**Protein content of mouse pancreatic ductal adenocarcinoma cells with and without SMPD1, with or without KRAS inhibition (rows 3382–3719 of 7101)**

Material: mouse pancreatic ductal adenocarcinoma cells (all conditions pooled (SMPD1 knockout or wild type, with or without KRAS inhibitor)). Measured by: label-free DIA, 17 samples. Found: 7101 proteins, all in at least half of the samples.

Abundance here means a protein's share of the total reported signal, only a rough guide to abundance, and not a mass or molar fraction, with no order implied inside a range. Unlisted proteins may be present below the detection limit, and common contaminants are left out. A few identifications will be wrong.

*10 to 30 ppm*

| Gene name | Protein |
| --- | --- |
| Aaas | Aladin |
| Abcb1b | ATP-dependent translocase ABCB1 |
| Ablim1 | Isoform of Q8K4G5, Actin-binding LIM protein 1 |
| Adgrl2 | Adhesion G protein-coupled receptor L2 |
| Adprh | ADP-ribosylhydrolase ARH1 |
| Afg2a | ATPase family gene 2 protein homolog A |
| Afg3l1 | Mitochondrial inner membrane m-AAA protease component AFG3L1 |
| Agfg2 | Arf-GAP domain and FG repeat-containing protein 2 |
| Ak6 | Adenylate kinase isoenzyme 6 |
| Aldh16a1 | Isoform of Q571I9, Aldehyde dehydrogenase family 16 member A1 |
| Aldh1a1 | Aldehyde dehydrogenase 1A1 |
| Anapc5 | Anaphase-promoting complex subunit 5 |
| Ankib1 | Ankyrin repeat and IBR domain-containing protein 1 |
| Antkmt | Adenine nucleotide translocase lysine N-methyltransferase |
| Ap1ar | AP1AR |
| Araf | Serine/threonine-protein kinase A-Raf |
| Arfgap3 | ADP-ribosylation factor GTPase-activating protein 3 |
| Arhgef12 | Rho guanine nucleotide exchange factor 12 |
| Arhgef7 | Rho guanine nucleotide exchange factor 7 |
| Atg3 | Ubiquitin-like-conjugating enzyme ATG3 |
| Atp2c1 | Isoform of Q80XR2, Calcium-transporting ATPase |
| Axin1 | Axin-1 |
| B4galt3 | Beta-1,4-galactosyltransferase 3 |
| Bad | Bcl2-associated agonist of cell death |
| Baz2a | Isoform of Q91YE5, Bromodomain adjacent to zinc finger domain, 2A |
| Bcam | Basal cell adhesion molecule |
| Bcap29 | B-cell receptor-associated protein 29 |
| Bcl2l1 | Bcl-2-like protein 1 |
| Bphl | Serine hydrolase BPHL |
| Brcc3 | Lys-63-specific deubiquitinase BRCC36 |
| Brd3 | Bromodomain-containing protein 3 |
| Bsdc1 | BSD domain-containing protein 1 |
| Bud31 | Protein BUD31 homolog |
| Caap1 | Caspase activity and apoptosis inhibitor 1 |
| Calcoco1 | Calcium-binding and coiled-coil domain-containing protein 1 |
| Cant1 | Soluble calcium-activated nucleotidase 1 |
| Card19 | Caspase recruitment domain-containing protein 19 |
| Ccdc22 | Coiled-coil domain-containing protein 22 |
| Cd55 | Complement decay-accelerating factor, GPI-anchored |
| Cd99l2 | CD99 antigen-like protein 2 |
| Cdk5 | Cyclin-dependent kinase 5 |
| Cep43 | Centrosomal protein 43 |
| Cetn3 | Centrin-3 |
| Chaf1a | Chromatin assembly factor 1 subunit A |
| Chmp2a | Charged multivesicular body protein 2a |
| Chn2 | Isoform of Q80XD1, Chimaerin |
| Ciao1 | Probable cytosolic iron-sulfur protein assembly protein CIAO1 |
| Cic | Protein capicua homolog |
| Clasp2 | CLIP-associating protein 2 |
| Cmas | Isoform of Q99KK2, N-acylneuraminate cytidylyltransferase |
| Cmss1 | Protein CMSS1 |
| Cnnm4 | Metal transporter CNNM4 |
| Cnot11 | CCR4-NOT transcription complex subunit 11 |
| Cnot9 | CCR4-NOT transcription complex subunit 9 |
| Commd9 | COMM domain-containing protein 9 |
| Cops7b | COP9 signalosome complex subunit 7b |
| Coro2a | Coronin-2A |
| Coro7 | Coronin-7 |
| Ctr9 | RNA polymerase-associated protein CTR9 homolog |
| Dapk3 | Death-associated protein kinase 3 |
| Dctn4 | Dynactin subunit 4 |
| Dda1 | DET1- and DDB1-associated protein 1 |
| Ddc | Aromatic-L-amino-acid decarboxylase |
| Ddx20 | Probable ATP-dependent RNA helicase DDX20 |
| Ddx24 | ATP-dependent RNA helicase DDX24 |
| Ddx27 | Probable ATP-dependent RNA helicase DDX27 |
| Ddx28 | Probable ATP-dependent RNA helicase DDX28 |
| Ddx56 | Probable ATP-dependent RNA helicase DDX56 |
| Dnajb14 | DnaJ homolog subfamily B member 14 |
| Dnajb4 | DnaJ homolog subfamily B member 4 |
| Dock1 | Dedicator of cytokinesis protein 1 |
| Dock11 | Dedicator of cytokinesis protein 11 |
| Dop1b | Protein DOP1B |
| Dtymk | Thymidylate kinase |
| Eef2k | Eukaryotic elongation factor 2 kinase |
| Ehmt2 | Isoform of Q9Z148, Euchromatic histone lysine N-methyltransferase 2 |
| Eif2b1 | Translation initiation factor eIF2B subunit alpha |
| Eif2b4 | Translation initiation factor eIF2B subunit delta |
| Eif2b5 | Translation initiation factor eIF2B subunit epsilon |
| Eipr1 | EARP and GARP complex-interacting protein 1 |
| Eloa | Elongin-A |
| Emc4 | ER membrane protein complex subunit 4 |
| Eml1 | Echinoderm microtubule-associated protein-like 1 |
| Endod1 | Endonuclease domain-containing 1 protein |
| Epb41l1 | Isoform of Q9Z2H5, Erythrocyte membrane protein band 4.1 like 1 |
| Epha4 | Ephrin type-A receptor 4 |
| Evpl | Envoplakin |
| Exosc2 | Exosome complex component RRP4 |
| Fads3 | Fatty acid desaturase 3 |
| Faf1 | FAS-associated factor 1 |
| Fam210a | Protein FAM210A |
| Fam3a | Protein FAM3A |
| Fam91a1 | Protein FAM91A1 |
| Fbxo30 | F-box only protein 30 |
| Fcsk | L-fucose kinase |
| Fdx2 | Ferredoxin-2, mitochondrial |
| Fermt2 | Fermitin family homolog 2 |
| Flrt3 | Leucine-rich repeat transmembrane protein FLRT3 |
| Fmnl2 | Isoform of A2APV2, Formin-like 2 |
| Foxa2 | Hepatocyte nuclear factor 3-beta |
| Galns | N-acetylgalactosamine-6-sulfatase |
| Gapvd1 | GTPase-activating protein and VPS9 domain-containing protein 1 |
| Gca | Grancalcin |
| Gcdh | Glutaryl-CoA dehydrogenase, mitochondrial |
| Gipc1 | PDZ domain-containing protein GIPC1 |
| Git1 | Isoform of Q68FF6, GIT ArfGAP 1 |
| Gnaq | Guanine nucleotide-binding protein G(q) subunit alpha |
| Gnl3 | Guanine nucleotide-binding protein-like 3 |
| Golga4 | Golgin subfamily A member 4 |
| Gripap1 | GRIP1-associated protein 1 |
| Gtf2a2 | Transcription initiation factor IIA subunit 2 |
| Gtf2e1 | General transcription factor IIE subunit 1 |
| Hat1 | Histone acetyltransferase type B catalytic subunit |
| Hgh1 | Protein HGH1 homolog |
| Hgsnat | Heparan-alpha-glucosaminide N-acetyltransferase |
| Hibch | 3-hydroxyisobutyryl-CoA hydrolase, mitochondrial |
| Hid1 | Protein HID1 |
| Hikeshi | Protein Hikeshi |
| Hkdc1 | Hexokinase HKDC1 |
| Hsd17b7 | 3-keto-steroid reductase/17-beta-hydroxysteroid dehydrogenase 7 |
| Hyal2 | Hyaluronidase-2 |
| Ift22 | Intraflagellar transport protein 22 homolog |
| Inip | SOSS complex subunit C |
| Ino80e | INO80 complex subunit E |
| Ints12 | Integrator complex subunit 12 |
| Itga7 | Integrin alpha-7 |
| Kif16b | Kinesin-like protein KIF16B |
| Kif1c | Kinesin-like protein KIF1C |
| Kif20a | Kinesin-like protein KIF20A |
| Lonp2 | Lon protease homolog 2, peroxisomal |
| Lpgat1 | Acyl-CoA:lysophosphatidylglycerol acyltransferase 1 |
| Lrrc8c | Volume-regulated anion channel subunit LRRC8C |
| Lsg1 | Large subunit GTPase 1 homolog |
| Lsm1 | U6 snRNA-associated Sm-like protein LSm1 |
| Ltn1 | E3 ubiquitin-protein ligase listerin |
| Mapre3 | Microtubule-associated protein RP/EB family member 3 |
| Mark3 | MAP/microtubule affinity-regulating kinase 3 |
| Mdc1 | Mediator of DNA damage checkpoint protein 1 |
| Med21 | Mediator of RNA polymerase II transcription subunit 21 |
| Med4 | Mediator of RNA polymerase II transcription subunit 4 |
| Mettl16 | RNA N(6)-adenosine-methyltransferase METTL16 |
| Mfsd10 | Major facilitator superfamily domain-containing protein 10 |
| Mgat2 | Alpha-1,6-mannosyl-glycoprotein 2-beta-N-acetylglucosaminyltransferase |
| Mmab | Corrinoid adenosyltransferase MMAB |
| Mob4 | MOB-like protein phocein |
| Morc3 | MORC family CW-type zinc finger protein 3 |
| Mrfap1 | MORF4 family-associated protein 1 |
| Mrpl2 | Large ribosomal subunit protein uL2m |
| Mrpl22 | Large ribosomal subunit protein uL22m |
| Mrpl30 | Large ribosomal subunit protein uL30m |
| Mrpl51 | Large ribosomal subunit protein mL51 |
| Mrps18a | Large ribosomal subunit protein mL66 |
| Msrb3 | Isoform of Q8BU85, Peptide-methionine (R)-S-oxide reductase |
| Mtres1 | Mitochondrial transcription rescue factor 1 |
| Mvd | Diphosphomevalonate decarboxylase |
| Myo9b | Isoform of Q9QY06, Myosin IXb |
| Naa38 | N-alpha-acetyltransferase 38, NatC auxiliary subunit |
| Nat10 | RNA cytidine acetyltransferase |
| Nck1 | SH2/SH3 adapter protein Nck1 |
| Ndufaf7 | Protein arginine methyltransferase NDUFAF7, mitochondrial |
| Ndufb9 | NADH dehydrogenase [ubiquinone] 1 beta subcomplex subunit 9 |
| Nfs1 | Cysteine desulfurase |
| Nhlrc2 | NHL repeat-containing protein 2 |
| Nit1 | Deaminated glutathione amidase |
| Nol10 | Nucleolar protein 10 |
| Nol4l | Isoform of Q6DIB4, Nucleolar protein 4-like |
| Nol6 | Nucleolar protein 6 |
| Nol9 | Polynucleotide 5'-hydroxyl-kinase NOL9 |
| Nop14 | Nucleolar protein 14 |
| Notch1 | Neurogenic locus notch homolog protein 1 |
| Nsmce2 | E3 SUMO-protein ligase NSE2 |
| Nsrp1 | Nuclear speckle splicing regulatory protein 1 |
| Nudcd3 | NudC domain-containing protein 3 |
| Nudt14 | Uridine diphosphate glucose pyrophosphatase NUDT14 |
| Nudt19 | Acyl-coenzyme A diphosphatase NUDT19 |
| Nudt2 | Bis(5'-nucleosyl)-tetraphosphatase [asymmetrical] |
| P2rx4 | Isoform of Q9JJX6, ATP receptor |
| Pak4 | Serine/threonine-protein kinase PAK 4 |
| Papss1 | Bifunctional 3'-phosphoadenosine 5'-phosphosulfate synthase 1 |
| Parn | Poly(A)-specific ribonuclease PARN |
| Parp3 | Protein mono-ADP-ribosyltransferase PARP3 |
| Patl1 | Protein PAT1 homolog 1 |
| Pcid2 | PCI domain-containing protein 2 |
| Pdcd2 | Programmed cell death protein 2 |
| Pdzd8 | PDZ domain-containing protein 8 |
| Pet117 | Protein PET117 homolog, mitochondrial |
| Pex5 | Peroxisomal targeting signal 1 receptor |
| Phf6 | PHD finger protein 6 |
| Pigk | GPI-anchor transamidase |
| Pigt | GPI-anchor transamidase component PIGT |
| Plekha6 | Pleckstrin homology domain-containing family A member 6 |
| Pnpla2 | Patatin-like phospholipase domain-containing protein 2 |
| Poglut3 | Protein O-glucosyltransferase 3 |
| Polb | DNA polymerase beta |
| Polr3f | DNA-directed RNA polymerase III subunit RPC6 |
| Ppan | Suppressor of SWI4 1 homolog |
| Ppfia1 | Ppfia1 protein |
| Ppif | Peptidyl-prolyl cis-trans isomerase F, mitochondrial |
| Ppp1r8 | Nuclear inhibitor of protein phosphatase 1 |
| Ppp1r9b | Neurabin-2 |
| Ppp2r5e | Serine/threonine-protein phosphatase 2A 56 kDa regulatory subunit epsilon isoform |
| Ppp4r3a | Isoform of Q6P2K6, Protein phosphatase 4 regulatory subunit 3A |
| Ppp6r1 | Serine/threonine-protein phosphatase 6 regulatory subunit 1 |
| Ppwd1 | Peptidylprolyl isomerase domain and WD repeat-containing protein 1 |
| Prim1 | DNA primase small subunit |
| Prkd3 | Serine/threonine-protein kinase D3 |
| Prpf38a | Pre-mRNA-splicing factor 38A |
| Prrc1 | Protein PRRC1 |
| Psmg3 | Proteasome assembly chaperone 3 |
| Pter | N-acetyltaurine hydrolase |
| Ptgr3 | Prostaglandin reductase-3 |
| Ptgs1 | Prostaglandin G/H synthase 1 |
| Ptgs2 | Prostaglandin G/H synthase 2 |
| Ptprj | Receptor-type tyrosine-protein phosphatase eta |
| Pwp2 | Periodic tryptophan protein 2 homolog |
| Q9CWU4 | UPF0690 protein C1orf52 homolog |
| Qrich1 | Isoform of Q3UA37, Glutamine-rich 1 |
| Qtrt1 | Queuine tRNA-ribosyltransferase catalytic subunit 1 |
| Qtrt2 | Queuine tRNA-ribosyltransferase accessory subunit 2 |
| Rab3gap1 | Rab3 GTPase-activating protein catalytic subunit |
| Rab4b | Ras-related protein Rab-4B |
| Rabgap1 | Rab GTPase-activating protein 1 |
| Rabgef1 | Rab5 GDP/GTP exchange factor |
| Rabggtb | Geranylgeranyl transferase type-2 subunit beta |
| Rabl6 | Rab-like protein 6 |
| Rasa2 | Ras GTPase-activating protein 2 |
| Rbbp5 | Retinoblastoma-binding protein 5 |
| Rbm15 | RNA-binding protein 15 |
| Rbm26 | RNA-binding protein 26 |
| Rbm27 | RNA-binding protein 27 |
| Rcl1 | RNA 3'-terminal phosphate cyclase-like protein |
| Rdh13 | Retinol dehydrogenase 13 |
| Rfc3 | Replication factor C subunit 3 |
| Rfc5 | Replication factor C subunit 5 |
| Rhot1 | Mitochondrial Rho GTPase 1 |
| Rif1 | Telomere-associated protein RIF1 |
| Rimoc1 | RAB7A-interacting MON1-CCZ1 complex subunit 1 |
| Riox2 | Ribosomal oxygenase 2 |
| Rmdn3 | Regulator of microtubule dynamics protein 3 |
| Rnf20 | E3 ubiquitin-protein ligase BRE1A |
| Rpf1 | Ribosome production factor 1 |
| Rpf2 | Ribosome production factor 2 homolog |
| Rpl7l1 | Large ribosomal subunit protein uL30-like 1 |
| Rrm1 | Ribonucleoside-diphosphate reductase large subunit |
| Rrm2 | Ribonucleoside-diphosphate reductase subunit M2 |
| Rrp36 | Isoform of Q3UFY0, rRNA biogenesis protein RRP36 |
| Rsl24d1 | Probable ribosome biogenesis protein RLP24 |
| Rtf1 | RNA polymerase-associated protein RTF1 homolog |
| Rufy1 | RUN and FYVE domain-containing protein 1 |
| Runx2 | Runt-related transcription factor 2 |
| Saal1 | Protein SAAL1 |
| Scaf4 | SR-related and CTD-associated factor 4 |
| Scly | Selenocysteine lyase |
| Scnm1 | Sodium channel modifier 1 |
| Sdc4 | Syndecan-4 |
| Sde2 | Splicing regulator SDE2 |
| Sec24d | Sec24 related gene family, member D (S. cerevisiae) |
| Senp3 | Sentrin-specific protease 3 |
| Septin10 | Septin-10 |
| Sh3d19 | Isoform of Q91X43, SH3 domain protein D19 |
| Siae | Sialate O-acetylesterase |
| Sirt2 | NAD-dependent protein deacetylase sirtuin-2 |
| Sirt5 | NAD-dependent protein deacylase sirtuin-5, mitochondrial |
| Skic3 | Superkiller complex protein 3 |
| Slc11a2 | Natural resistance-associated macrophage protein 2 |
| Slc12a4 | Solute carrier family 12 member 4 |
| Slc15a4 | Solute carrier family 15 member 4 |
| Slc29a1 | Equilibrative nucleoside transporter 1 |
| Slc30a7 | Zinc transporter 7 |
| Slc33a1 | Acetyl-coenzyme A transporter 1 |
| Slc35e1 | Solute carrier family 35 member E1 |
| Slc44a1 | Isoform of Q6X893, Choline transporter-like protein |
| Slc6a9 | Sodium- and chloride-dependent glycine transporter 1 |
| Slco4a1 | Solute carrier organic anion transporter family member 4A1 |
| Slu7 | Pre-mRNA-splicing factor SLU7 |
| Smad3 | Mothers against decapentaplegic homolog 3 |
| Sntb2 | Beta-2-syntrophin |
| Sp3 | Transcription factor Sp3 |
| Spty2d1 | Protein SPT2 homolog |
| Sqle | Squalene monooxygenase |
| Srek1 | Splicing regulatory glutamine/lysine-rich protein 1 |
| Srp9 | Signal recognition particle 9 kDa protein |
| Stard3 | StAR-related lipid transfer protein 3 |
| Stau2 | Double-stranded RNA-binding protein Staufen homolog 2 |
| Strn4 | Striatin-4 |
| Sun2 | SUN domain-containing protein 2 |
| Svip | Small VCP/p97-interacting protein |
| Swap70 | Switch-associated protein 70 |
| Synrg | Synergin gamma |
| Taok1 | Serine/threonine-protein kinase TAO1 |
| Tars2 | Threonine--tRNA ligase, mitochondrial |
| Tbc1d10b | TBC1 domain family member 10B |
| Tbc1d17 | TBC1 domain family member 17 |
| Tcp11l2 | T-complex protein 11-like protein 2 |
| Tfip11 | Tuftelin-interacting protein 11 |
| Thada | tRNA (32-2'-O)-methyltransferase regulator THADA |
| Thoc1 | THO complex subunit 1 |
| Tigar | Fructose-2,6-bisphosphatase TIGAR |
| Tle3 | Transducin-like enhancer protein 3 |
| Tmem126a | Transmembrane protein 126A |
| Tmem19 | Transmembrane protein 19 |
| Tmf1 | TATA element modulatory factor |
| Tmprss2 | Transmembrane protease serine 2 |
| Tnfrsf12a | Tumor necrosis factor receptor superfamily member 12A |
| Tnfrsf21 | Tumor necrosis factor receptor superfamily member 21 |
| Tnip1 | TNFAIP3-interacting protein 1 |
| Toe1 | Target of EGR1 protein 1 |
| Tp53bp1 | TP53-binding protein 1 |
| Tpx2 | Targeting protein for Xklp2 |
| Trmt1 | tRNA (guanine(26)-N(2))-dimethyltransferase |
| Trmt6 | tRNA (adenine(58)-N(1))-methyltransferase non-catalytic subunit TRM6 |
| Tst | Thiosulfate sulfurtransferase |
| Tusc3 | Dolichyl-diphosphooligosaccharide--protein glycosyltransferase subunit TUSC3 |
| Txndc15 | Thioredoxin domain-containing protein 15 |
| Txndc9 | Thioredoxin domain-containing protein 9 |
| Tyms | Thymidylate synthase |
| Ublcp1 | Ubiquitin-like domain-containing CTD phosphatase 1 |
| Ubxn7 | Isoform of Q6P5G6, UBX domain-containing protein 7 |
| Uimc1 | BRCA1-A complex subunit RAP80 |
| Use1 | Vesicle transport protein USE1 |
| Usf2 | Upstream stimulatory factor 2 |
| Usp33 | Ubiquitin carboxyl-terminal hydrolase 33 |
| Usp4 | Ubiquitin carboxyl-terminal hydrolase 4 |
| Usp47 | Isoform of Q8BY87, Ubiquitin carboxyl-terminal hydrolase 47 |
| Vars2 | Valine--tRNA ligase, mitochondrial |
| Vcpip1 | Deubiquitinating protein VCPIP1 |
| Vkorc1l1 | Vitamin K epoxide reductase complex subunit 1-like protein 1 |
| Vps18 | Vacuolar protein sorting-associated protein 18 homolog |
| Vps72 | Vacuolar protein sorting-associated protein 72 homolog |
| Wdr26 | Isoform of Q8C6G8, WD repeat domain 26 |
| Wdr70 | WD repeat-containing protein 70 |
| Wdr74 | WD repeat-containing protein 74 |
| Wipf1 | WAS/WASL-interacting protein family member 1 |
| Yars2 | Tyrosine--tRNA ligase, mitochondrial |
| Yrdc | Threonylcarbamoyl-AMP synthase |
| Zng1 | Zinc-regulated GTPase metalloprotein activator 1 |
| Zw10 | Centromere/kinetochore protein zw10 homolog |
| Zzef1 | Isoform of Q5SSH7, Zinc finger, ZZ-type with EF hand domain 1 |